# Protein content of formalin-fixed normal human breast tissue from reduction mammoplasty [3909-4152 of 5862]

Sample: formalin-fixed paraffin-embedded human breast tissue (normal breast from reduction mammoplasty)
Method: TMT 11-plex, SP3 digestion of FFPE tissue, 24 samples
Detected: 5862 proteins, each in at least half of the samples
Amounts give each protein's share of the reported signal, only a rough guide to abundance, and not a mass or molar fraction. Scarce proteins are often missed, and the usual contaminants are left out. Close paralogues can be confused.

3909. STING1 – Stimulator of interferon genes protein [Q86WV6]: 19 ppm
3910. TRIM33 – E3 ubiquitin-protein ligase TRIM33 [Q9UPN9]: 19 ppm
3911. MRPL30 – Large ribosomal subunit protein uL30m [Q8TCC3]: 19 ppm
3912. WDR4 – tRNA (guanine-N(7)-)-methyltransferase non-catalytic subunit WDR4 [P57081]: 19 ppm
3913. EXO1 – Exonuclease 1 [Q9UQ84]: 19 ppm
3914. SERPINE2 – Glia-derived nexin [P07093]: 19 ppm
3915. BIN1 – Myc box-dependent-interacting protein 1 [O00499]: 19 ppm
3916. INTS11 – Integrator complex subunit 11 [Q5TA45]: 19 ppm
3917. NT5C – 5'(3')-deoxyribonucleotidase, cytosolic type [Q8TCD5]: 19 ppm
3918. NDUFB4 – NADH dehydrogenase [ubiquinone] 1 beta subcomplex subunit 4 [O95168]: 19 ppm
3919. VPS16 – Vacuolar protein sorting-associated protein 16 homolog [Q9H269]: 19 ppm
3920. PLEKHF1 – Pleckstrin homology domain-containing family F member 1 [Q96S99]: 19 ppm
3921. MRPS18B – Small ribosomal subunit protein mS40 [Q9Y676]: 19 ppm
3922. AGPAT1 – 1-acyl-sn-glycerol-3-phosphate acyltransferase alpha [Q99943]: 19 ppm
3923. NSUN4 – 5-cytosine rRNA methyltransferase NSUN4 [Q96CB9]: 19 ppm
3924. CRLF3 – Cytokine receptor-like factor 3 [Q8IUI8]: 19 ppm
3925. RNF2 – E3 ubiquitin-protein ligase RING2 [Q99496]: 19 ppm
3926. NDUFA12 – NADH dehydrogenase [ubiquinone] 1 alpha subcomplex subunit 12 [Q9UI09]: 19 ppm
3927. CROT – Peroxisomal carnitine O-octanoyltransferase [Q9UKG9]: 19 ppm
3928. SFRP2 – Secreted frizzled-related protein 2 [Q96HF1]: 19 ppm
3929. GLRX5 – Glutaredoxin-related protein 5, mitochondrial [Q86SX6]: 19 ppm
3930. COX7C – Cytochrome c oxidase subunit 7C, mitochondrial [P15954]: 19 ppm
3931. MXD3 – Max dimerization protein 3 [Q9BW11]: 19 ppm
3932. SAMD9 – Sterile alpha motif domain-containing protein 9 [Q5K651]: 19 ppm
3933. APOO – MICOS complex subunit MIC26 [Q9BUR5]: 19 ppm
3934. PGK2 – Phosphoglycerate kinase 2 [P07205]: 19 ppm
3935. DST – Dystonin [Q03001]: 19 ppm
3936. MEMO1 – Protein MEMO1 [Q9Y316]: 18 ppm
3937. ACOX3 – Peroxisomal acyl-coenzyme A oxidase 3 [O15254]: 18 ppm
3938. DYNLL2 – Dynein light chain 2, cytoplasmic [Q96FJ2]: 18 ppm
3939. FNDC3B – Fibronectin type III domain-containing protein 3B [Q53EP0]: 18 ppm
3940. TOMM5 – Mitochondrial import receptor subunit TOM5 homolog [Q8N4H5]: 18 ppm
3941. APOC2 – Apolipoprotein C-II [P02655]: 18 ppm
3942. GNL3L – Guanine nucleotide-binding protein-like 3-like protein [Q9NVN8]: 18 ppm
3943. MAK16 – Protein MAK16 homolog [Q9BXY0]: 18 ppm
3944. VPS72 – Vacuolar protein sorting-associated protein 72 homolog [Q15906]: 18 ppm
3945. SUGP1 – SURP and G-patch domain-containing protein 1 [Q8IWZ8]: 18 ppm
3946. PKP4 – Plakophilin-4 [Q99569]: 18 ppm
3947. MRPL48 – Large ribosomal subunit protein mL48 [Q96GC5]: 18 ppm
3948. RFX5 – DNA-binding protein RFX5 [P48382]: 18 ppm
3949. NFYC – Nuclear transcription factor Y subunit gamma [Q13952]: 18 ppm
3950. DPYSL4 – Dihydropyrimidinase-related protein 4 [O14531]: 18 ppm
3951. FLYWCH2 – FLYWCH family member 2 [Q96CP2]: 18 ppm
3952. PKP1 – Plakophilin-1 [Q13835]: 18 ppm
3953. SEL1L – Protein sel-1 homolog 1 [Q9UBV2]: 18 ppm
3954. TEAD3 – Transcriptional enhancer factor TEF-5 [Q99594]: 18 ppm
3955. MYCBP – c-Myc-binding protein [Q99417]: 18 ppm
3956. ITSN1 – Intersectin-1 [Q15811]: 18 ppm
3957. MRPL23 – Large ribosomal subunit protein uL23m [Q16540]: 18 ppm
3958. NDUFAF4 – NADH dehydrogenase [ubiquinone] 1 alpha subcomplex assembly factor 4 [Q9P032]: 18 ppm
3959. PTTG1IP – Pituitary tumor-transforming gene 1 protein-interacting protein [P53801]: 18 ppm
3960. DDX28 – Probable ATP-dependent RNA helicase DDX28 [Q9NUL7]: 18 ppm
3961. WDR81 – WD repeat-containing protein 81 [Q562E7]: 18 ppm
3962. HSP90AB4P – Putative heat shock protein HSP 90-beta 4 [Q58FF6]: 18 ppm
3963. CST3 – Cystatin-C [P01034]: 18 ppm
3964. TMX2 – Thioredoxin-related transmembrane protein 2 [Q9Y320]: 18 ppm
3965. SMC5 – Structural maintenance of chromosomes protein 5 [Q8IY18]: 18 ppm
3966. DNAJB2 – DnaJ homolog subfamily B member 2 [P25686]: 18 ppm
3967. KCMF1 – E3 ubiquitin-protein ligase KCMF1 [Q9P0J7]: 18 ppm
3968. FOXK2 – Forkhead box protein K2 [Q01167]: 18 ppm
3969. NCCRP1 – F-box only protein 50 [Q6ZVX7]: 18 ppm
3970. PPIC – Peptidyl-prolyl cis-trans isomerase C [P45877]: 18 ppm
3971. REPS1 – RalBP1-associated Eps domain-containing protein 1 [Q96D71]: 18 ppm
3972. THBS3 – Thrombospondin-3 [P49746]: 18 ppm
3973. ACOT8 – Acyl-coenzyme A thioesterase 8 [O14734]: 18 ppm
3974. CTDSPL2 – CTD small phosphatase-like protein 2 [Q05D32]: 18 ppm
3975. PTRH2 – Peptidyl-tRNA hydrolase 2, mitochondrial [Q9Y3E5]: 18 ppm
3976. MTARC1 – Mitochondrial amidoxime-reducing component 1 [Q5VT66]: 18 ppm
3977. IGHV5-10-1 – Immunoglobulin heavy variable 5-10-1 [A0A0J9YXX1]: 18 ppm
3978. GIMAP7 – GTPase IMAP family member 7 [Q8NHV1]: 18 ppm
3979. UTP3 – Something about silencing protein 10 [Q9NQZ2]: 18 ppm
3980. FBXL5 – F-box/LRR-repeat protein 5 [Q9UKA1]: 18 ppm
3981. HSF1 – Heat shock factor protein 1 [Q00613]: 18 ppm
3982. GABARAP – Gamma-aminobutyric acid receptor-associated protein [O95166]: 18 ppm
3983. CD99 – CD99 antigen [P14209]: 18 ppm
3984. ZPR1 – Zinc finger protein ZPR1 [O75312]: 18 ppm
3985. BIRC5 – Baculoviral IAP repeat-containing protein 5 [O15392]: 18 ppm
3986. FCHO2 – F-BAR domain only protein 2 [Q0JRZ9]: 18 ppm
3987. DAPK3 – Death-associated protein kinase 3 [O43293]: 18 ppm
3988. NTHL1 – Endonuclease III-like protein 1 [P78549]: 18 ppm
3989. RPS19BP1 – Active regulator of SIRT1 [Q86WX3]: 18 ppm
3990. SMAP2 – Stromal membrane-associated protein 2 [Q8WU79]: 18 ppm
3991. FNBP4 – Formin-binding protein 4 [Q8N3X1]: 18 ppm
3992. RMDN1 – Regulator of microtubule dynamics protein 1 [Q96DB5]: 18 ppm
3993. MRPL53 – Large ribosomal subunit protein mL53 [Q96EL3]: 18 ppm
3994. SETD2 – Histone-lysine N-methyltransferase SETD2 [Q9BYW2]: 18 ppm
3995. ACBD5 – Acyl-CoA-binding domain-containing protein 5 [Q5T8D3]: 18 ppm
3996. UCK2 – Uridine-cytidine kinase 2 [Q9BZX2]: 18 ppm
3997. SLC7A5 – Large neutral amino acids transporter small subunit 1 [Q01650]: 18 ppm
3998. STEEP1 – STING ER exit protein [Q9H5V9]: 18 ppm
3999. SDF2L1 – Stromal cell-derived factor 2-like protein 1 [Q9HCN8]: 18 ppm
4000. TCF20 – Transcription factor 20 [Q9UGU0]: 18 ppm
4001. DCAKD – Dephospho-CoA kinase domain-containing protein [Q8WVC6]: 18 ppm
4002. COX7A2L – Cytochrome c oxidase subunit 7A2-like, mitochondrial [O14548]: 18 ppm
4003. SETD1A – Histone-lysine N-methyltransferase SETD1A [O15047]: 18 ppm
4004. KIF3B – Kinesin-like protein KIF3B [O15066]: 18 ppm
4005. MAN2C1 – Alpha-mannosidase 2C1 [Q9NTJ4]: 18 ppm
4006. ATPAF1 – ATP synthase mitochondrial F1 complex assembly factor 1 [Q5TC12]: 18 ppm
4007. PLS1 – Plastin-1 [Q14651]: 18 ppm
4008. ST14 – Suppressor of tumorigenicity 14 protein [Q9Y5Y6]: 18 ppm
4009. SMYD5 – Protein-lysine N-trimethyltransferase SMYD5 [Q6GMV2]: 18 ppm
4010. BRCC3 – Lys-63-specific deubiquitinase BRCC36 [P46736]: 18 ppm
4011. UBE2V2 – Ubiquitin-conjugating enzyme E2 variant 2 [Q15819]: 18 ppm
4012. MRPL35 – Large ribosomal subunit protein bL35m [Q9NZE8]: 18 ppm
4013. NF2 – Merlin [P35240]: 17 ppm
4014. POTEJ – POTE ankyrin domain family member J [P0CG39]: 17 ppm
4015. NDUFC2 – NADH dehydrogenase [ubiquinone] 1 subunit C2 [O95298]: 17 ppm
4016. CCNT1 – Cyclin-T1 [O60563]: 17 ppm
4017. RBM33 – RNA-binding protein 33 [Q96EV2]: 17 ppm
4018. TIMMDC1 – Complex I assembly factor TIMMDC1, mitochondrial [Q9NPL8]: 17 ppm
4019. CCN2 – CCN family member 2 [P29279]: 17 ppm
4020. SLC16A1 – Monocarboxylate transporter 1 [P53985]: 17 ppm
4021. EGLN1 – Egl nine homolog 1 [Q9GZT9]: 17 ppm
4022. RANBP9 – Ran-binding protein 9 [Q96S59]: 17 ppm
4023. CEACAM6 – Cell adhesion molecule CEACAM6 [P40199]: 17 ppm
4024. UIMC1 – BRCA1-A complex subunit RAP80 [Q96RL1]: 17 ppm
4025. DOCK10 – Dedicator of cytokinesis protein 10 [Q96BY6]: 17 ppm
4026. TBXAS1 – Thromboxane-A synthase [P24557]: 17 ppm
4027. ITIH5 – Inter-alpha-trypsin inhibitor heavy chain H5 [Q86UX2]: 17 ppm
4028. CSNK1D – Casein kinase I isoform delta [P48730]: 17 ppm
4029. MYD88 – Myeloid differentiation primary response protein MyD88 [Q99836]: 17 ppm
4030. ATP6V0A1 – V-type proton ATPase 116 kDa subunit a 1 [Q93050]: 17 ppm
4031. RRAGC – Ras-related GTP-binding protein C [Q9HB90]: 17 ppm
4032. EMILIN2 – EMILIN-2 [Q9BXX0]: 17 ppm
4033. GPC1 – Glypican-1 [P35052]: 17 ppm
4034. MEAK7 – MTOR-associated protein MEAK7 [Q6P9B6]: 17 ppm
4035. IGLV3-25 – Immunoglobulin lambda variable 3-25 [P01717]: 17 ppm
4036. NCF4 – Neutrophil cytosol factor 4 [Q15080]: 17 ppm
4037. MRPL32 – Large ribosomal subunit protein bL32m [Q9BYC8]: 17 ppm
4038. IGKV1-6 – Immunoglobulin kappa variable 1-6 [A0A0C4DH72]: 17 ppm
4039. VIPAS39 – Spermatogenesis-defective protein 39 homolog [Q9H9C1]: 17 ppm
4040. ING1 – Inhibitor of growth protein 1 [Q9UK53]: 17 ppm
4041. TMLHE – Trimethyllysine dioxygenase, mitochondrial [Q9NVH6]: 17 ppm
4042. POLR3C – DNA-directed RNA polymerase III subunit RPC3 [Q9BUI4]: 17 ppm
4043. IGSF8 – Immunoglobulin superfamily member 8 [Q969P0]: 17 ppm
4044. PPP2R5A – Serine/threonine-protein phosphatase 2A 56 kDa regulatory subunit alpha isoform [Q15172]: 17 ppm
4045. RAB24 – Ras-related protein Rab-24 [Q969Q5]: 17 ppm
4046. EHMT1 – Histone-lysine N-methyltransferase EHMT1 [Q9H9B1]: 17 ppm
4047. PI4K2A – Phosphatidylinositol 4-kinase type 2-alpha [Q9BTU6]: 17 ppm
4048. COA6 – Cytochrome c oxidase assembly factor 6 homolog [Q5JTJ3]: 17 ppm
4049. PARD3 – Partitioning defective 3 homolog [Q8TEW0]: 17 ppm
4050. ZFP91 – E3 ubiquitin-protein ligase ZFP91 [Q96JP5]: 17 ppm
4051. RNASE3 – Eosinophil cationic protein [P12724]: 17 ppm
4052. ATE1 – Arginyl-tRNA--protein transferase 1 [O95260]: 17 ppm
4053. ARID2 – AT-rich interactive domain-containing protein 2 [Q68CP9]: 17 ppm
4054. GTF2A2 – Transcription initiation factor IIA subunit 2 [P52657]: 17 ppm
4055. POLR2G – DNA-directed RNA polymerase II subunit RPB7 [P62487]: 17 ppm
4056. RHOB – Rho-related GTP-binding protein RhoB [P62745]: 17 ppm
4057. PTGS1 – Prostaglandin G/H synthase 1 [P23219]: 17 ppm
4058. TIMM8B – Mitochondrial import inner membrane translocase subunit Tim8 B [Q9Y5J9]: 17 ppm
4059. WDHD1 – WD repeat and HMG-box DNA-binding protein 1 [O75717]: 17 ppm
4060. VKORC1L1 – Vitamin K epoxide reductase complex subunit 1-like protein 1 [Q8N0U8]: 17 ppm
4061. LCN2 – Neutrophil gelatinase-associated lipocalin [P80188]: 17 ppm
4062. IL6 – Interleukin-6 [P05231]: 17 ppm
4063. ATF7 – Cyclic AMP-dependent transcription factor ATF-7 [P17544]: 17 ppm
4064. PRKACB – cAMP-dependent protein kinase catalytic subunit beta [P22694]: 17 ppm
4065. TNN – Tenascin-N [Q9UQP3]: 17 ppm
4066. NECTIN3 – Nectin-3 [Q9NQS3]: 17 ppm
4067. ADA – Adenosine deaminase [P00813]: 17 ppm
4068. WIPF1 – WAS/WASL-interacting protein family member 1 [O43516]: 17 ppm
4069. ASCC1 – Activating signal cointegrator 1 complex subunit 1 [Q8N9N2]: 17 ppm
4070. UAP1L1 – UDP-N-acetylhexosamine pyrophosphorylase-like protein 1 [Q3KQV9]: 17 ppm
4071. SYNGR2 – Synaptogyrin-2 [O43760]: 17 ppm
4072. TCF25 – Ribosome quality control complex subunit TCF25 [Q9BQ70]: 17 ppm
4073. BAZ2A – Bromodomain adjacent to zinc finger domain protein 2A [Q9UIF9]: 17 ppm
4074. MELTF – Melanotransferrin [P08582]: 17 ppm
4075. MTHFS – 5-formyltetrahydrofolate cyclo-ligase [P49914]: 17 ppm
4076. MMP9 – Matrix metalloproteinase-9 [P14780]: 17 ppm
4077. NCF2 – Neutrophil cytosol factor 2 [P19878]: 17 ppm
4078. NDUFB9 – NADH dehydrogenase [ubiquinone] 1 beta subcomplex subunit 9 [Q9Y6M9]: 17 ppm
4079. ZNF384 – Zinc finger protein 384 [Q8TF68]: 17 ppm
4080. DNAJC5 – DnaJ homolog subfamily C member 5 [Q9H3Z4]: 17 ppm
4081. KIFC1 – Kinesin-like protein KIFC1 [Q9BW19]: 17 ppm
4082. PAXBP1 – PAX3- and PAX7-binding protein 1 [Q9Y5B6]: 17 ppm
4083. ATL1 – Atlastin-1 [Q8WXF7]: 17 ppm
4084. CCNB2 – G2/mitotic-specific cyclin-B2 [O95067]: 17 ppm
4085. NOTCH1 – Neurogenic locus notch homolog protein 1 [P46531]: 17 ppm
4086. CEACAM5 – Cell adhesion molecule CEACAM5 [P06731]: 17 ppm
4087. CLNS1A – Methylosome subunit pICln [P54105]: 17 ppm
4088. MRPL16 – Large ribosomal subunit protein uL16m [Q9NX20]: 17 ppm
4089. AP1M2 – AP-1 complex subunit mu-2 [Q9Y6Q5]: 17 ppm
4090. TAX1BP3 – Tax1-binding protein 3 [O14907]: 17 ppm
4091. MRPS33 – Small ribosomal subunit protein mS33 [Q9Y291]: 17 ppm
4092. IDI1 – Isopentenyl-diphosphate Delta-isomerase 1 [Q13907]: 17 ppm
4093. SCYL2 – SCY1-like protein 2 [Q6P3W7]: 17 ppm
4094. ZNF706 – Zinc finger protein 706 [Q9Y5V0]: 16 ppm
4095. UBE2Z – Ubiquitin-conjugating enzyme E2 Z [Q9H832]: 16 ppm
4096. DYNLRB1 – Dynein light chain roadblock-type 1 [Q9NP97]: 16 ppm
4097. ARSA – Arylsulfatase A [P15289]: 16 ppm
4098. NEBL – Nebulette [O76041]: 16 ppm
4099. ENG – Endoglin [P17813]: 16 ppm
4100. TEX264 – Testis-expressed protein 264 [Q9Y6I9]: 16 ppm
4101. SP3 – Transcription factor Sp3 [Q02447]: 16 ppm
4102. SRFBP1 – Serum response factor-binding protein 1 [Q8NEF9]: 16 ppm
4103. ABT1 – Activator of basal transcription 1 [Q9ULW3]: 16 ppm
4104. ZMYND11 – Zinc finger MYND domain-containing protein 11 [Q15326]: 16 ppm
4105. L3HYPDH – Trans-3-hydroxy-L-proline dehydratase [Q96EM0]: 16 ppm
4106. NUBP1 – Cytosolic Fe-S cluster assembly factor NUBP1 [P53384]: 16 ppm
4107. HS1BP3 – HCLS1-binding protein 3 [Q53T59]: 16 ppm
4108. AIF1 – Allograft inflammatory factor 1 [P55008]: 16 ppm
4109. S100A2 – Protein S100-A2 [P29034]: 16 ppm
4110. USP8 – Ubiquitin carboxyl-terminal hydrolase 8 [P40818]: 16 ppm
4111. SLC27A1 – Long-chain fatty acid transport protein 1 [Q6PCB7]: 16 ppm
4112. UTP23 – rRNA-processing protein UTP23 homolog [Q9BRU9]: 16 ppm
4113. PLGRKT – Plasminogen receptor (KT) [Q9HBL7]: 16 ppm
4114. GDAP1 – Ganglioside-induced differentiation-associated protein 1 [Q8TB36]: 16 ppm
4115. UBE4B – Ubiquitin conjugation factor E4 B [O95155]: 16 ppm
4116. TNPO2 – Transportin-2 [O14787]: 16 ppm
4117. WARS2 – Tryptophan--tRNA ligase, mitochondrial [Q9UGM6]: 16 ppm
4118. ARFRP1 – ADP-ribosylation factor-related protein 1 [Q13795]: 16 ppm
4119. MRPL34 – Large ribosomal subunit protein bL34m [Q9BQ48]: 16 ppm
4120. VPS35L – VPS35 endosomal protein-sorting factor-like [Q7Z3J2]: 16 ppm
4121. AMPD3 – AMP deaminase 3 [Q01432]: 16 ppm
4122. AZU1 – Azurocidin [P20160]: 16 ppm
4123. IMP3 – U3 small nucleolar ribonucleoprotein protein IMP3 [Q9NV31]: 16 ppm
4124. CDC16 – Cell division cycle protein 16 homolog [Q13042]: 16 ppm
4125. PDE6D – Retinal rod rhodopsin-sensitive cGMP 3',5'-cyclic phosphodiesterase subunit delta [O43924]: 16 ppm
4126. SLC27A3 – Long-chain fatty acid transport protein 3 [Q5K4L6]: 16 ppm
4127. HDAC6 – Protein deacetylase HDAC6 [Q9UBN7]: 16 ppm
4128. REXO4 – RNA exonuclease 4 [Q9GZR2]: 16 ppm
4129. RDH13 – Retinol dehydrogenase 13 [Q8NBN7]: 16 ppm
4130. SPAST – Spastin [Q9UBP0]: 16 ppm
4131. BID – BH3-interacting domain death agonist [P55957]: 16 ppm
4132. UBE2E1 – Ubiquitin-conjugating enzyme E2 E1 [P51965]: 16 ppm
4133. PEX19 – Peroxisomal biogenesis factor 19 [P40855]: 16 ppm
4134. NECTIN4 – Nectin-4 [Q96NY8]: 16 ppm
4135. MRPS6 – Small ribosomal subunit protein bS6m [P82932]: 16 ppm
4136. SDE2 – Splicing regulator SDE2 [Q6IQ49]: 16 ppm
4137. MVK – Mevalonate kinase [Q03426]: 16 ppm
4138. TJP3 – Tight junction protein ZO-3 [O95049]: 16 ppm
4139. GABPA – GA-binding protein alpha chain [Q06546]: 16 ppm
4140. SF3B4 – Splicing factor 3B subunit 4 [Q15427]: 16 ppm
4141. RBX1 – E3 ubiquitin-protein ligase RBX1 [P62877]: 16 ppm
4142. RABGEF1 – Rab5 GDP/GTP exchange factor [Q9UJ41]: 16 ppm
4143. TERF2IP – Telomeric repeat-binding factor 2-interacting protein 1 [Q9NYB0]: 16 ppm
4144. NUF2 – Kinetochore protein Nuf2 [Q9BZD4]: 16 ppm
4145. ESF1 – ESF1 homolog [Q9H501]: 16 ppm
4146. BRK1 – Protein BRICK1 [Q8WUW1]: 16 ppm
4147. INTS12 – Integrator complex subunit 12 [Q96CB8]: 16 ppm
4148. GAL – Galanin peptides [P22466]: 16 ppm
4149. ADM – Pro-adrenomedullin [P35318]: 16 ppm
4150. ITPR1 – Inositol 1,4,5-trisphosphate-gated calcium channel ITPR1 [Q14643]: 16 ppm
4151. PRRC2B – Protein PRRC2B [Q5JSZ5]: 16 ppm
4152. MICALL1 – MICAL-like protein 1 [Q8N3F8]: 16 ppm